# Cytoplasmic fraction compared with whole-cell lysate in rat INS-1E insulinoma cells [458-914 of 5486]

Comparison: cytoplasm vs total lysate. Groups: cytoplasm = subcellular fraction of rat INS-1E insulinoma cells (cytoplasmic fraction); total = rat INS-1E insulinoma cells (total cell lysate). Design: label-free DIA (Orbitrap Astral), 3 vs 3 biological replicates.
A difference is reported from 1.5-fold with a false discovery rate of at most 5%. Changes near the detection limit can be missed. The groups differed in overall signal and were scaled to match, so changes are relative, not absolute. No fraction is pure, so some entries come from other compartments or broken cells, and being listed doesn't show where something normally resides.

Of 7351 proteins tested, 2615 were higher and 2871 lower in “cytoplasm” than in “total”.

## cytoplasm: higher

| Symbol | Description | Fold change |
| --- | --- | --- |
| Impact | Protein IMPACT | 3× |
| Prps1l3 | Ribose-phosphate pyrophosphokinase 1 | 3× |
| Pde1c | Phosphodiesterase | 3× |
| Aimp1 | Aminoacyl tRNA synthetase complex-interacting multifunctional protein 1 | 3× |
| Vps36 | Vacuolar protein-sorting-associated protein 36 | 3× |
| Pdcd5 | Programmed cell death protein 5 | 3× |
| Lpin2 | phosphatidate phosphatase | 3× |
| Wdr54 | WD repeat domain 54 | 3× |
| Tln1 | Talin 1 | 3× |
| Gys1 | Glycogen [starch] synthase, muscle | 3× |
| Pfkl | ATP-dependent 6-phosphofructokinase, liver type | 3× |
| Irgq | Immunity-related GTPase Q | 3× |
| Dcxr | L-xylulose reductase | 3× |
| Dctn2 | Dynactin subunit 2 | 3× |
| Mitd1 | MIT domain-containing protein 1 | 3× |
| Pdap1 | 28 kDa heat- and acid-stable phosphoprotein | 3× |
| Fbp2 | Fructose-1,6-bisphosphatase isozyme 2 | 3× |
| Prpsap2 | Phosphoribosyl pyrophosphate synthase-associated protein 2 | 3× |
| Sos1 | SOS Ras/Rac guanine nucleotide exchange factor 1 | 3× |
| Tbcb | Tubulin-folding cofactor B | 3× |
| Dusp28 | Dual specificity phosphatase 28 | 3× |
| Stard10 | START domain-containing protein 10 | 3× |
| Fbxo2 | F-box protein 2 | 3× |
| Ube2r2 | Ubiquitin-conjugating enzyme E2R 2 | 3× |
| Ola1 | Obg-like ATPase 1 | 3× |
| Pfn2 | Profilin-2 | 3× |
| Ddt | D-dopachrome decarboxylase | 3× |
| LOC120101528 | Spermidine synthase | 3× |
| Hdac6 | Protein deacetylase HDAC6 | 3× |
| Cryba2 | Beta-crystallin A2 | 3× |
| Gins4 | DNA replication complex GINS protein SLD5 | 3× |
| Arpc1b | Actin-related protein 2/3 complex subunit 1B | 3× |
| Pja1 | RING-type E3 ubiquitin transferase | 3× |
| Eef1a2 | Elongation factor 1-alpha 2 | 3× |
| Ube2b | Ubiquitin-conjugating enzyme E2 B | 3× |
| Cdv3 | Carnitine deficiency-associated gene expressed in ventricle 3 | 3× |
| Ptgr2 | Prostaglandin reductase 2 | 3× |
| Tacc3 | Transforming, acidic coiled-coil containing protein 3 | 3× |
| Rora | RAR-related orphan receptor A | 3× |
| Fchsd1 | F-BAR and double SH3 domains protein 1 | 3× |
| Sars1 | Serine--tRNA ligase, cytoplasmic | 2.9× |
| Srxn1 | Sulfiredoxin-1 | 2.9× |
| Iars1 | Isoleucine--tRNA ligase, cytoplasmic | 2.9× |
| Phykpl | 5-phosphohydroxy-L-lysine phospho-lyase | 2.9× |
| Ufm1 | Ubiquitin-fold modifier 1 | 2.9× |
| Uprt | Uracil phosphoribosyltransferase homolog | 2.9× |
| Crip1 | Cysteine-rich protein 1 | 2.9× |
| Iah1 | Isoamyl acetate-hydrolyzing esterase 1 homolog | 2.9× |
| Pacs2 | Phosphofurin acidic cluster sorting protein 2 | 2.9× |
| Acbd6 | Acyl-CoA-binding domain-containing protein 6 | 2.9× |
| Osbp | Oxysterol-binding protein | 2.9× |
| Rorc | RAR-related orphan receptor C | 2.9× |
| Rad23b | UV excision repair protein RAD23 homolog B | 2.9× |
| Abhd14b | Putative protein-lysine deacylase ABHD14B | 2.9× |
| Pycr3 | Pyrroline-5-carboxylate reductase 3 | 2.9× |
| Pepd | Xaa-Pro dipeptidase | 2.9× |
| Gspt2 | G1 to S phase transition 2 | 2.9× |
| Fkbp1b | Peptidyl-prolyl cis-trans isomerase FKBP1B | 2.9× |
| Pgd | 6-phosphogluconate dehydrogenase, decarboxylating | 2.9× |
| Gnl1 | Guanine nucleotide-binding protein-like 1 | 2.9× |
| Mapre2 | Microtubule-associated protein RP/EB family member 2 | 2.9× |
| Enah | Protein enabled homolog | 2.9× |
| Swap70 | Switching B-cell complex subunit SWAP70 | 2.9× |
| Slk | non-specific serine/threonine protein kinase | 2.9× |
| Rars1 | Arginine--tRNA ligase, cytoplasmic | 2.9× |
| Pnpla2 | Patatin-like phospholipase domain-containing protein 2 | 2.9× |
| Gstm5 | Glutathione S-transferase Mu 5 | 2.9× |
| Pacsin2 | Protein kinase C and casein kinase substrate in neurons 2 protein | 2.9× |
| Cab39l | Calcium binding protein 39-like | 2.9× |
| Rig1 | RNA helicase | 2.9× |
| Ckb | Creatine kinase B-type | 2.9× |
| Fam107b | Family with sequence similarity 107, member B | 2.9× |
| Rabgef1 | RAB guanine nucleotide exchange factor 1 | 2.9× |
| Alkbh6 | Probable RNA/DNA demethylase ALKBH6 | 2.9× |
| Hmgb1 | High mobility group protein B1 | 2.9× |
| Cfap36 | Cilia- and flagella-associated protein 36 | 2.9× |
| Ube2t | Ubiquitin-conjugating enzyme E2 T | 2.9× |
| Rem2 | GTP-binding protein REM 2 | 2.9× |
| Ubr4 | Ubiquitin protein ligase E3 component n-recognin 4 | 2.9× |
| Gtf2a1 | Transcription initiation factor IIA subunit 1 | 2.9× |
| Aspm | Assembly factor for spindle microtubules | 2.9× |
| Tns1 | Tensin 1 | 2.9× |
| Pef1 | Peflin | 2.9× |
| Nadk | NAD kinase | 2.9× |
| Vav2 | Vav guanine nucleotide exchange factor 2 | 2.9× |
| Oxsr1 | Serine/threonine-protein kinase OSR1 | 2.9× |
| Eif1ad | Probable RNA-binding protein EIF1AD | 2.9× |
| Prkcz | Protein kinase C zeta type | 2.9× |
| Fryl | FRY like transcription coactivator | 2.9× |
| Dtwd1 | tRNA-uridine aminocarboxypropyltransferase 1 | 2.9× |
| Braf | non-specific serine/threonine protein kinase | 2.9× |
| Yae1 | YAE1 maturation factor of ABCE1 | 2.9× |
| Asrgl1 | Isoaspartyl peptidase/L-asparaginase | 2.9× |
| Txndc17 | Thioredoxin domain-containing protein 17 | 2.9× |
| Kifap3 | Kinesin-associated protein 3 | 2.9× |
| Gstm4 | Glutathione S-transferase Mu 4 | 2.8× |
| Atg12 | Ubiquitin-like protein ATG12 | 2.8× |
| Uchl3 | Ubiquitin carboxyl-terminal hydrolase isozyme L3 | 2.8× |
| Ptpn6 | Tyrosine-protein phosphatase non-receptor type | 2.8× |
| Paxx | PAXX, non-homologous end joining factor | 2.8× |
| Mrtfa | Myocardin related transcription factor A | 2.8× |
| Cdc25b | M-phase inducer phosphatase 2 | 2.8× |
| Sergef | Secretion regulating guanine nucleotide exchange factor | 2.8× |
| Klhdc4 | Kelch domain containing 4 | 2.8× |
| Got1 | Aspartate aminotransferase, cytoplasmic | 2.8× |
| Nmral1 | NmrA-like family domain-containing protein 1 | 2.8× |
| Prps2 | Ribose-phosphate pyrophosphokinase 2 | 2.8× |
| Calml4 | Calmodulin-like protein 4 | 2.8× |
| Prdx1l1 | Peroxiredoxin-1 | 2.8× |
| Rock1 | Rho-associated protein kinase | 2.8× |
| Map4 | Microtubule-associated protein | 2.8× |
| Mrtfb | Myocardin related transcription factor B | 2.8× |
| Csk | Tyrosine-protein kinase CSK | 2.8× |
| Ttc1 | Tetratricopeptide repeat protein 1 | 2.8× |
| Spr | Sepiapterin reductase | 2.8× |
| Plekhf2 | Pleckstrin homology domain-containing family F member 2 | 2.8× |
| Klc2 | Kinesin light chain | 2.8× |
| Psmd9 | 26S proteasome non-ATPase regulatory subunit 9 | 2.8× |
| Rasa1 | Ras GTPase-activating protein 1 | 2.8× |
| Glrx | Glutaredoxin-1 | 2.8× |
| Klc4 | Kinesin light chain 4 | 2.8× |
| Map3k4 | Mitogen-activated protein kinase kinase kinase 4 | 2.8× |
| Myg1 | MYG1 exonuclease | 2.8× |
| Tigar | Fructose-2,6-bisphosphatase TIGAR | 2.8× |
| Dis3l2 | DIS3-like exonuclease 2 | 2.8× |
| Fkbp4 | Peptidyl-prolyl cis-trans isomerase FKBP4 | 2.8× |
| Arpc4 | Actin-related protein 2/3 complex subunit 4 | 2.8× |
| Pfn1 | Profilin-1 | 2.8× |
| Ccdc85c | Coiled-coil domain containing 85C | 2.8× |
| Aagab | Alpha- and gamma-adaptin-binding protein p34 | 2.8× |
| Scgn | Secretagogin | 2.8× |
| Tbc1d1 | TBC1 domain family member 1 | 2.8× |
| Ube2l3 | E2 ubiquitin-conjugating enzyme | 2.8× |
| Odad4 | Outer dynein arm-docking complex subunit 4 | 2.8× |
| Smurf1 | HECT-type E3 ubiquitin transferase | 2.8× |
| Asap2 | ArfGAP with SH3 domain, ankyrin repeat and PH domain 2 | 2.8× |
| Ccdc6 | Coiled-coil domain containing 6 | 2.8× |
| Nuf2 | Kinetochore protein Nuf2 | 2.8× |
| ENSRNOG00000070725 | Tubulin alpha chain | 2.8× |
| Fam117a | Family with sequence similarity 117, member A | 2.8× |
| Chmp5 | Charged multivesicular body protein 5 | 2.8× |
| Phlpp1 | PH domain leucine-rich repeat protein phosphatase 1 | 2.8× |
| Lpin1 | phosphatidate phosphatase | 2.8× |
| Skp1 | S-phase kinase-associated protein 1 | 2.8× |
| Arhgap35 | Rho GTPase-activating protein 35 | 2.8× |
| Calb1 | Calbindin | 2.8× |
| Glod4 | Glyoxalase domain-containing protein 4 | 2.8× |
| Prorsd1 | PrdX deacylase domain-containing protein 1 | 2.8× |
| Micall1 | MICAL-like protein 1 | 2.8× |
| Mapkapk2 | non-specific serine/threonine protein kinase | 2.8× |
| Arhgap27 | Rho GTPase activating protein 27 | 2.8× |
| Hdac4 | Histone deacetylase 4 | 2.8× |
| Rsph1 | Radial spoke head 1 homolog | 2.8× |
| Actr3 | Actin-related protein 3 | 2.8× |
| Adss1 | Adenylosuccinate synthetase isozyme 1 | 2.8× |
| Ube2k | Ubiquitin-conjugating enzyme E2 K | 2.8× |
| Arpc1a | Actin-related protein 2/3 complex subunit 1A | 2.8× |
| Arpc2 | Actin-related protein 2/3 complex subunit 2 | 2.8× |
| Kif5b | Kinesin-1 heavy chain | 2.8× |
| Acot7 | Cytosolic acyl coenzyme A thioester hydrolase | 2.8× |
| Mars1 | Methionine--tRNA ligase, cytoplasmic | 2.8× |
| Pklr | Pyruvate kinase PKLR | 2.8× |
| Sox9 | Transcription factor SOX-9 | 2.8× |
| Pgpep1 | Pyroglutamyl-peptidase 1 | 2.8× |
| Crk | Adapter molecule crk | 2.8× |
| Gskip | GSK3B-interacting protein | 2.7× |
| Cfap298 | Cilia and flagella associated protein 298 | 2.7× |
| Lurap1l | Leucine rich adaptor protein 1-like | 2.7× |
| Plcl2 | Phosphoinositide phospholipase C | 2.7× |
| Glt1d1 | Glycosyltransferase 1 domain-containing protein 1 | 2.7× |
| Nars1 | Asparagine--tRNA ligase, cytoplasmic | 2.7× |
| AABR07034928.1 | BolA family member 2 | 2.7× |
| Ywhaq | 14-3-3 protein theta | 2.7× |
| Aimp2 | Aminoacyl tRNA synthase complex-interacting multifunctional protein 2 | 2.7× |
| Clic4 | Chloride intracellular channel protein | 2.7× |
| Gnpnat1 | Glucosamine 6-phosphate N-acetyltransferase | 2.7× |
| Naa40 | N-alpha-acetyltransferase 40 | 2.7× |
| Arl2bp | ADP-ribosylation factor-like protein 2-binding protein | 2.7× |
| Acap2 | Arf-GAP with coiled-coil, ANK repeat and PH domain-containing protein | 2.7× |
| Cops8 | COP9 signalosome complex subunit 8 | 2.7× |
| Nudc | Nuclear migration protein nudC | 2.7× |
| Crkl | Crk-like protein | 2.7× |
| Ggact | Gamma-glutamylaminecyclotransferase | 2.7× |
| Arhgef10 | Rho guanine nucleotide exchange factor 10 | 2.7× |
| Tulp3 | Tubby-like protein | 2.7× |
| Ntan1 | N-terminal asparagine amidase | 2.7× |
| Ttc39a | Tetratricopeptide repeat domain 39A | 2.7× |
| Abr | Active breakpoint cluster region-related protein | 2.7× |
| Pgk1 | Phosphoglycerate kinase 1 | 2.7× |
| Ube2o | (E3-independent) E2 ubiquitin-conjugating enzyme | 2.7× |
| Mon1a | Vacuolar fusion protein MON1 homolog | 2.7× |
| Gipc2 | PDZ domain-containing protein GIPC2 | 2.7× |
| Ctu1 | Cytoplasmic tRNA 2-thiolation protein 1 | 2.7× |
| Acly | ATP-citrate synthase | 2.7× |
| Arfgef2 | Brefeldin A-inhibited guanine nucleotide-exchange protein 2 | 2.7× |
| Hdgf | Hepatoma-derived growth factor | 2.7× |
| Nit2 | Omega-amidase NIT2 | 2.7× |
| Uck2 | Uridine-cytidine kinase 2 | 2.7× |
| Dctd | Deoxycytidylate deaminase | 2.7× |
| Gsta4 | Glutathione S-transferase alpha-4 | 2.7× |
| Wbp2 | WW domain binding protein 2 | 2.7× |
| Ampd2 | AMP deaminase 2 | 2.7× |
| Lpin3 | phosphatidate phosphatase | 2.7× |
| Gab2 | GRB2-associated binding protein 2 | 2.7× |
| Galk2 | N-acetylgalactosamine kinase | 2.7× |
| Klc3 | Kinesin light chain 3 | 2.7× |
| Eif5a | Eukaryotic translation initiation factor 5A-1 | 2.7× |
| Ptges3 | Prostaglandin E synthase 3 | 2.7× |
| Gmds | GDP-mannose 4,6 dehydratase | 2.7× |
| Shtn1 | Shootin-1 | 2.7× |
| Hddc3 | Guanosine-3',5'-bis(diphosphate) 3'-pyrophosphohydrolase MESH1 | 2.7× |
| Bltp3b | Bridge-like lipid transfer protein family member 3B | 2.7× |
| Pik3cb | Phosphatidylinositol 4,5-bisphosphate 3-kinase catalytic subunit beta isoform | 2.7× |
| Ca2 | Carbonic anhydrase 2 | 2.7× |
| Twf1 | Twinfilin-1 | 2.7× |
| Mgmt | Methylated-DNA--protein-cysteine methyltransferase | 2.7× |
| Gne | Bifunctional UDP-N-acetylglucosamine 2-epimerase/N-acetylmannosamine kinase | 2.7× |
| Pin1 | Peptidyl-prolyl cis-trans isomerase | 2.7× |
| Pdxp | Chronophin | 2.7× |
| Acat2 | Acetyl-CoA acetyltransferase, cytosolic | 2.7× |
| Ppp5c | Serine/threonine-protein phosphatase 5 | 2.7× |
| Nudt4 | Diphosphoinositol polyphosphate phosphohydrolase 2 | 2.7× |
| Snf8 | Vacuolar-sorting protein SNF8 | 2.7× |
| Gspt1 | G1 to S phase transition 1 | 2.7× |
| Idnk | Probable gluconokinase | 2.7× |
| Cap1 | Adenylyl cyclase-associated protein 1 | 2.7× |
| Rabggtb | Geranylgeranyl transferase type-2 subunit beta | 2.7× |
| Zyx | Zyxin | 2.7× |
| Akr1c12 | Aldo-keto reductase family 1, member C12 | 2.7× |

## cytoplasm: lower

| Gene | Protein name | Fold change |
| --- | --- | --- |
| Cnpy3 | Protein canopy homolog 3 | 33× |
| Alg6 | Dolichyl pyrophosphate Man9GlcNAc2 alpha-1,3-glucosyltransferase | 33× |
| Tsfm | Elongation factor Ts, mitochondrial | 33× |
| Yme1l1 | YME1-like 1 ATPase | 33× |
| Tomm22 | Mitochondrial import receptor subunit TOM22 homolog | 33× |
| Atp5pb | ATP synthase peripheral stalk subunit b, mitochondrial | 33× |
| Spryd4 | SPRY domain-containing protein 4 | 33× |
| Faf2 | Fas associated factor family member 2 | 33× |
| Hint2 | Histidine triad nucleotide binding protein 2 | 32× |
| Htra2 | Serine protease HTRA2, mitochondrial | 32× |
| Mdh2 | Malate dehydrogenase, mitochondrial | 32× |
| Tmem164 | Transmembrane protein 164 | 32× |
| Gatm | Glycine amidinotransferase | 32× |
| Ncln | BOS complex subunit NCLN | 32× |
| Lpcat4 | Lysophosphatidylcholine acyltransferase 4 | 32× |
| Cpox | Oxygen-dependent coproporphyrinogen-III oxidase, mitochondrial | 32× |
| H1f10 | H1.10 linker histone | 32× |
| Timm13 | Mitochondrial import inner membrane translocase subunit Tim13 | 32× |
| Ddx50 | RNA helicase | 31× |
| Ccdc47 | PAT complex subunit CCDC47 | 31× |
| Atp1b3 | Sodium/potassium-transporting ATPase subunit beta-3 | 31× |
| Oxct1 | Succinyl-CoA:3-ketoacid coenzyme A transferase 1, mitochondrial | 31× |
| Srsf7 | Serine/arginine-rich splicing factor 7 | 31× |
| Tmem33 | Transmembrane protein 33 | 31× |
| Cox5b | Cytochrome c oxidase subunit 5B, mitochondrial | 30× |
| Glg1 | Golgi apparatus protein 1 | 30× |
| Acaa1a | 3-ketoacyl-CoA thiolase A, peroxisomal | 30× |
| Golga5 | Golgin subfamily A member 5 | 30× |
| Acsl5 | Long-chain-fatty-acid--CoA ligase 5 | 30× |
| Ndufa5 | NADH dehydrogenase [ubiquinone] 1 alpha subcomplex subunit 5 | 30× |
| Mtch1 | Mitochondrial carrier homolog 1 | 30× |
| Glt8d1 | Glycosyltransferase 8 domain-containing protein 1 | 30× |
| Aldh5a1 | Succinate-semialdehyde dehydrogenase, mitochondrial | 30× |
| Nup35 | Nucleoporin NUP35 | 30× |
| Ndufb11 | NADH dehydrogenase [ubiquinone] 1 beta subcomplex subunit 11, mitochondrial | 30× |
| Esyt2 | Extended synaptotagmin-2 | 30× |
| Slc25a12 | Solute carrier family 25 member 12 | 29× |
| Rer1 | Protein RER1 | 29× |
| Osbpl8 | Oxysterol-binding protein | 29× |
| Ptprn | Receptor-type tyrosine-protein phosphatase-like N | 29× |
| Sap18 | Histone deacetylase complex subunit SAP18 | 29× |
| Slc44a1 | Choline transporter-like protein | 29× |
| Mpc2 | Mitochondrial pyruvate carrier 2 | 29× |
| Tspan6 | Tetraspanin | 29× |
| Nono | Non-POU domain-containing octamer-binding protein | 29× |
| Scarb2 | Lysosome membrane protein 2 | 29× |
| Trabd | TraB domain containing | 29× |
| Acaa2 | Acetyl-CoA acyltransferase 2 | 29× |
| Sil1 | Nucleotide exchange factor SIL1 | 28× |
| Syt5 | Synaptotagmin-5 | 28× |
| Sdf2l1 | Stromal cell-derived factor 2-like 1 | 28× |
| Slc26a2 | Sulfate transporter | 28× |
| Srrm2 | Serine/arginine repetitive matrix 2 | 28× |
| Cyb5a | Cytochrome b5 | 28× |
| Iars2 | Isoleucine--tRNA ligase, mitochondrial | 28× |
| Yif1b | Protein YIF1 | 28× |
| Synj2bp | Synaptojanin-2-binding protein | 28× |
| Echs1 | Enoyl-CoA hydratase, mitochondrial | 28× |
| Kcnj11 | ATP-sensitive inward rectifier potassium channel 11 | 27× |
| Tbl2 | Transducin beta-like protein 2 | 27× |
| Ptpn1 | Tyrosine-protein phosphatase non-receptor type 1 | 27× |
| Lmnb2 | Lamin B2 | 27× |
| Atl3 | Atlastin GTPase 3 | 27× |
| St3gal1 | CMP-N-acetylneuraminate-beta-galactosamide-alpha-2,3-sialyltransferase 1 | 27× |
| Ganab | Glucosidase II alpha subunit | 27× |
| Hyou1 | Hypoxia up-regulated protein 1 | 27× |
| Lamp2 | Lysosome-associated membrane glycoprotein 2 | 27× |
| B4galt1 | Beta-1,4-galactosyltransferase | 27× |
| LOC134485936 | Zinc finger CCCH domain-containing protein 11A | 27× |
| Ncstn | Nicastrin | 27× |
| Pcyox1l | Pcyox1l protein | 26× |
| Fkbp8 | Peptidyl-prolyl cis-trans isomerase FKBP8 | 26× |
| Fndc3b | Fibronectin type III domain containing 3B | 26× |
| Atp1b1 | Sodium/potassium-transporting ATPase subunit beta-1 | 26× |
| Ddrgk1 | DDRGK domain-containing protein 1 | 26× |
| Rala | Ras-related protein Ral-A | 26× |
| Tm9sf4 | Transmembrane 9 superfamily member 4 | 26× |
| Mrpl24 | Large ribosomal subunit protein uL24m | 26× |
| Rtn4 | Reticulon-4 | 26× |
| Cox7a2 | Cytochrome c oxidase subunit 7A2, mitochondrial | 26× |
| Acp2 | Lysosomal acid phosphatase | 25× |
| Nipsnap2 | Glioblastoma amplified sequence | 25× |
| Slc30a8 | Proton-coupled zinc antiporter SLC30A8 | 25× |
| Gosr2 | Golgi SNAP receptor complex member 2 | 25× |
| Yif1a | Protein YIF1 | 25× |
| Bclaf1 | Mitochondrial fission regulator 2 | 25× |
| Zfpl1 | Zinc finger protein-like 1 | 25× |
| Plod3 | Multifunctional procollagen lysine hydroxylase and glycosyltransferase LH3 | 25× |
| Mrpl44 | Large ribosomal subunit protein mL44 | 25× |
| Erlec1 | Endoplasmic reticulum lectin | 25× |
| Rap1b | Ras-related protein Rap-1b | 24× |
| Aaas | Aladin | 24× |
| Srsf5 | Serine/arginine-rich splicing factor 5 | 24× |
| Prkcsh | Glucosidase 2 subunit beta | 24× |
| Lss | Lanosterol synthase | 24× |
| Lrpap1 | Alpha-2-macroglobulin receptor-associated protein | 24× |
| Mfn2 | Mitofusin-2 | 24× |
| Esyt1 | Extended synaptotagmin-1 | 24× |
| Ggt7 | Glutathione hydrolase 7 | 24× |
| Pnpt1 | polyribonucleotide nucleotidyltransferase | 24× |
| Prph | Peripherin | 24× |
| Ptgr3 | 15-oxoprostaglandin 13-reductase | 24× |
| Slc6a6 | Sodium- and chloride-dependent taurine transporter | 24× |
| Pds5b | Sister chromatid cohesion protein PDS5 homolog B | 24× |
| Ero1b | Endoplasmic reticulum oxidoreductase 1 beta | 24× |
| Calr | Calreticulin | 24× |
| Glrx2 | Glutaredoxin-2, mitochondrial | 24× |
| Bpnt2 | Golgi-resident adenosine 3',5'-bisphosphate 3'-phosphatase | 24× |
| Ero1a | ERO1-like protein alpha | 23× |
| Fundc2 | FUN14 domain-containing protein 2 | 23× |
| A0ABK0LXE8 | Ig-like domain-containing protein | 23× |
| Dnmt3a | DNA (cytosine-5)-methyltransferase 3A | 23× |
| Cpd | Carboxypeptidase D | 23× |
| Cadm4 | Cell adhesion molecule 4 | 23× |
| Srsf6 | Serine/arginine-rich splicing factor 6 | 23× |
| Pdia6 | Protein disulfide-isomerase A6 | 23× |
| Pdia4 | Protein disulfide-isomerase A4 | 23× |
| Golm2 | Protein GOLM2 | 23× |
| Got2 | Aspartate aminotransferase, mitochondrial | 23× |
| Ina | Alpha-internexin | 23× |
| Ins1 | Insulin-1 | 23× |
| Rab37 | small monomeric GTPase | 23× |
| Ddx23 | RNA helicase | 22× |
| U2surp | U2 snRNP-associated SURP motif-containing protein | 22× |
| Gcg | Glucagon | 22× |
| Hapln4 | Hyaluronan and proteoglycan link protein 4 | 22× |
| Ech1 | Delta(3,5)-Delta(2,4)-dienoyl-CoA isomerase, mitochondrial | 22× |
| Bet1 | BET1 homolog | 22× |
| U2af1 | U2 small nuclear RNA auxiliary factor 1 | 22× |
| Slc35g2 | Solute carrier family 35 member G2 | 22× |
| Eci1 | Enoyl-CoA delta isomerase 1, mitochondrial | 22× |
| Zmat2 | histidine--tRNA ligase | 22× |
| Hsdl2 | Hydroxysteroid dehydrogenase-like protein 2 | 22× |
| Srrm1 | Serine and arginine repetitive matrix 1 | 22× |
| Ddx18 | ATP-dependent RNA helicase | 22× |
| Acsl4 | Long-chain-fatty-acid--CoA ligase 4 | 22× |
| Reep6 | Receptor expression-enhancing protein 6 | 22× |
| Myef2 | Myelin expression factor 2 | 22× |
| Srsf4 | Serine and arginine rich splicing factor 4 | 22× |
| Alg2 | Alpha-1,3/1,6-mannosyltransferase ALG2 | 22× |
| C1galt1c1 | C1GALT1-specific chaperone 1 | 22× |
| Manf | Mesencephalic astrocyte-derived neurotrophic factor | 21× |
| Erap1 | Aminopeptidase | 21× |
| Rcn1 | Reticulocalbin-1 | 21× |
| Aifm1 | Apoptosis-inducing factor 1, mitochondrial | 21× |
| Atpaf2 | ATP synthase mitochondrial F1 complex assembly factor 2 | 21× |
| Srsf11 | Serine and arginine rich splicing factor 11 | 21× |
| Glb1l2 | Beta-galactosidase | 21× |
| Smarcd1 | SWI/SNF related, matrix associated, actin dependent regulator of chromatin, subfamily d, member 1 | 21× |
| Selenof | Selenoprotein F | 21× |
| Pdia3 | Protein disulfide-isomerase A3 | 21× |
| Parp1 | Poly [ADP-ribose] polymerase 1 | 21× |
| Slc7a2 | Cationic amino acid transporter 2 | 21× |
| Sod2 | Superoxide dismutase [Mn], mitochondrial | 21× |
| Tmem165 | Putative divalent cation/proton antiporter TMEM165 | 21× |
| Ins2 | Insulin-2 | 21× |
| Alcam | CD166 antigen | 21× |
| Ldah | Lipid droplet-associated hydrolase | 21× |
| Atp1a1 | Sodium/potassium-transporting ATPase subunit alpha-1 | 21× |
| Pofut1 | GDP-fucose protein O-fucosyltransferase 1 | 21× |
| Sumf1 | Formylglycine-generating enzyme | 21× |
| Ssbp1 | Single-stranded DNA-binding protein, mitochondrial | 21× |
| Idh2 | Isocitrate dehydrogenase [NADP], mitochondrial | 21× |
| Snrnp70 | U1 small nuclear ribonucleoprotein 70 kDa | 21× |
| Cfap53 | Methyl-CpG binding domain protein 1 | 21× |
| Ccar1 | Cell division cycle and apoptosis regulator protein 1 | 21× |
| Cpsf7 | Cleavage and polyadenylation specificity factor subunit 7 | 21× |
| Lnpk | Endoplasmic reticulum junction formation protein lunapark | 21× |
| St3gal4 | CMP-N-acetylneuraminate-beta-galactosamide-alpha-2,3-sialyltransferase 4 | 21× |
| Nt5dc3 | 5'-nucleotidase domain containing 3 | 21× |
| Ppm1l | Protein phosphatase, Mg2+/Mn2+ dependent, 1L | 20× |
| Atp6ap1 | ATPase H+ transporting accessory protein 1 | 20× |
| Atp2b1 | Calcium-transporting ATPase | 20× |
| Yipf5 | Yip1 domain family, member 5 | 20× |
| Hnrnpm | Heterogeneous nuclear ribonucleoprotein M | 20× |
| Lig3 | DNA ligase | 20× |
| Atp1a3 | Sodium/potassium-transporting ATPase subunit alpha | 20× |
| Mafa | Transcription factor MafA | 20× |
| Fam3c | Protein FAM3C | 20× |
| Cyp20a1 | Cytochrome P450, family 20, subfamily a, polypeptide 1 | 20× |
| Afg3l2 | AFG3 like matrix AAA peptidase subunit 2 | 20× |
| Pnn | Pinin | 20× |
| Man2a1 | Alpha-mannosidase 2 | 20× |
| Thoc7 | THO complex subunit 7 | 20× |
| Ergic3 | Endoplasmic reticulum-Golgi intermediate compartment protein | 20× |
| Ddx17 | RNA helicase | 20× |
| Pbrm1 | Polybromo 1 | 20× |
| Wif1 | Wnt inhibitory factor 1 | 20× |
| Adnp | Activity-dependent neuroprotector homeobox protein | 20× |
| Ndufv3 | NADH:ubiquinone oxidoreductase subunit V3 | 20× |
| Isca1 | Iron-sulfur cluster assembly 1 homolog, mitochondrial | 20× |
| Erp44 | Endoplasmic reticulum protein 44 | 19× |
| Nras | GTPase NRas | 19× |
| Lamp1 | Lysosome-associated membrane glycoprotein 1 | 19× |
| Erp29 | Endoplasmic reticulum resident protein 29 | 19× |
| Tor1b | Torsin | 19× |
| Ik | Protein Red | 19× |
| Hspe1 | 10 kDa heat shock protein, mitochondrial | 19× |
| Fgl2 | Fibrinogen-like 2 | 19× |
| Pacc1 | Proton-activated chloride channel | 19× |
| Slc3a2 | Amino acid transporter heavy chain SLC3A2 | 19× |
| Atl2 | Atlastin GTPase 2 | 19× |
| Slc38a10 | Solute carrier family 38 member 10 | 19× |
| Khdrbs1 | KH domain-containing, RNA-binding, signal transduction-associated protein 1 | 19× |
| Prpf6 | Pre-mRNA-processing factor 6 | 19× |
| Rbm10 | RNA binding motif protein 10 | 19× |
| Grpel1 | GrpE protein homolog 1, mitochondrial | 19× |
| Mesd | LRP chaperone MESD | 19× |
| Tra2b | Transformer-2 protein homolog beta | 19× |
| Igf2 | Insulin-like growth factor 2 | 19× |
| Mfsd1 | Lysosomal dipeptide transporter MFSD1 | 19× |
| RT1-Aw2 | Class I histocompatibility antigen, Non-RT1.A alpha-1 chain | 19× |
| Nptn | Neuroplastin | 18× |
| Spint1 | Kunitz-type protease inhibitor 1 | 18× |
| Kras | GTPase KRas | 18× |
| Gatad2b | GATA zinc finger domain containing 2B | 18× |
| Mboat2 | Membrane-bound glycerophospholipid O-acyltransferase 2 | 18× |
| Abcc4 | ATP binding cassette subfamily C member 4 | 18× |
| Rbm14 | RNA-binding protein 14 | 18× |
| Lyar | Cell growth-regulating nucleolar protein | 18× |
| Gaa | Lysosomal alpha-glucosidase | 18× |
| Akap1 | A-kinase anchoring protein 1 | 18× |
| Srek1 | Splicing regulatory glutamic acid and lysine rich protein 1 | 18× |
| Tmem167b | Protein kish | 18× |
| Gipr | Gastric inhibitory polypeptide receptor | 18× |
| Creld2 | Protein disulfide isomerase Creld2 | 18× |
| Ppt1 | Palmitoyl-protein thioesterase 1 | 18× |
| Arl6ip4 | ADP-ribosylation factor-like protein 6-interacting protein 4 | 18× |